## Rattus norvegicus Galk1 Galactokinase

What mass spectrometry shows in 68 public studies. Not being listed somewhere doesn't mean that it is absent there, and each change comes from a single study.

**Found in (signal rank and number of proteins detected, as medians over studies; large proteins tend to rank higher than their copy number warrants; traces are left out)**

- heart primordium [no. 380 of 7200 (1 study)]
- primitive heart tube [no. 460 of 7100 (1 study)]
- PC12 cells [no. 360 of 3700 (2 studies, 120 to 590)]
- cultured neuronal cells [no. 480 of 6300 (1 study)]
- NR8383 cells [no. 520 of 6000 (1 study)]
- ovary [no. 440 of 2400 (1 study)]
- astrocytes [no. 540 of 3700 (1 study)]
- liver [no. 610 of 3500 (9 studies, middle half 540 to 660)]
- RCS cells [no. 650 of 3400 (1 study)]
- cardiac fibroblasts [no. 640 of 2800 (1 study)]
- testis [no. 860 of 4400 (2 studies, 790 to 940)]
- thymus [no. 930 of 3800 (1 study)]
- primary hepatocytes [no. 710 of 2200 (1 study)]
- lung [no. 1400 of 7600 (2 studies, 1200 to 1500)]
- kidney tubules [no. 1200 of 5900 (1 study)]
- kidney [no. 1400 of 6200 (4 studies, 1200 to 1500)]
- trigeminal ganglion [no. 1200 of 4800 (1 study)]
- bronchoalveolar lavage fluid [no. 590 of 1100 (1 study)]
- spinal cord [no. 1600 of 6700 (2 studies, 870 to 2400)]
- cardiomyocyte-neuron co-culture [no. 1000 of 2500 (1 study)]
- spermatids [no. 1300 of 4200 (1 study)]
- bone marrow mesenchymal stromal cells [no. 1800 of 7300 (1 study)]
- cortical neurons [no. 1200 of 3300 (2 studies, 1200 to 1300)]
- urine [no. 960 of 1900 (1 study)]
- cerebellar white matter [no. 1600 of 4900 (1 study)]
- spermatocytes [no. 1600 of 4300 (1 study)]
- oligodendrocyte precursor cells [no. 1400 of 3400 (1 study)]
- visual cortex [no. 1100 of 1900 (1 study)]
- submandibular gland [no. 1700 of 4700 (1 study)]
- cochlea [no. 1100 of 2000 (1 study)]
- left atrium [no. 1900 of 5600 (1 study)]
- glomerulus [no. 2100 of 6200 (1 study)]
- right atrium [no. 2100 of 5700 (1 study)]
- cardiomyocytes [no. 1800 of 4000 (3 studies, 650 to 2000)]
- medial amygdala [no. 1900 of 4500 (1 study)]
- hippocampus [no. 2000 of 4800 (7 studies, 1500 to 2200)]
- cerebellum molecular layer [no. 2200 of 5100 (1 study)]
- nucleus accumbens [no. 2400 of 5900 (2 studies, 2200 to 2600)]
- brain [no. 1800 of 3300 (3 studies, 1600 to 2200)]
- right ventricle [no. 2300 of 5300 (1 study)]
- heart left ventricle [no. 1800 of 3300 (4 studies, 1800 to 1900)]
- atrial cardiomyocytes [no. 2200 of 4400 (1 study)]
- neocortex [no. 1900 of 3300 (1 study)]
- frontal cortex [no. 2600 of 5800 (2 studies, 2600 to 2700)]
- cerebral cortex [no. 2200 of 3900 (1 study)]
- left ventricle [no. 2600 of 5400 (1 study)]
- prostate [no. 2400 of 3900 (1 study)]
- neurointermediate lobe of pituitary [no. 3400 of 7000 (1 study)]
- heart [no. 2800 of 4500 (6 studies, 1500 to 3600)]
- Sertoli cells [no. 2900 of 4400 (1 study)]

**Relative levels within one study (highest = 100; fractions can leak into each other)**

- testis 100, kidney 59, lung 41, skeletal muscle 17

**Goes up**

- Tbx18 transduction vs GFP transduction — neonatal rat ventricular myocytes in culture — 1.3-fold (n=5)

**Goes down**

- angiotumoroid (tumor cells plus microvascular fragments) vs tumor cell spheroid — angiotumoroids of primary rat breast tumor cells co-cultured with adipose-derived microvascular fragments in low-attachment culture vs spheroids of primary rat breast tumor cells grown in low-attachment culture — 1.7-fold (n=4)

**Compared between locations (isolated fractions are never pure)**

- brain vs liver — Rattus norvegicus — 3.5-fold lower (n=3)
- kidney vs liver — Rattus norvegicus — 2.4-fold lower (n=3)
- tubules vs glomeruli, after ex vivo perifusion — Rattus norvegicus — 2.9-fold higher (n=3)
- left atrium vs left ventricle — heart tissue of rats — 1.9-fold higher (n=3)
- lung vs kidney — Rattus norvegicus — 1.5-fold lower (n=4)
- leg muscle vs kidney — Rattus norvegicus — 3.2-fold lower (n=4)
- testis vs kidney — Rattus norvegicus — 1.7-fold higher (n=4)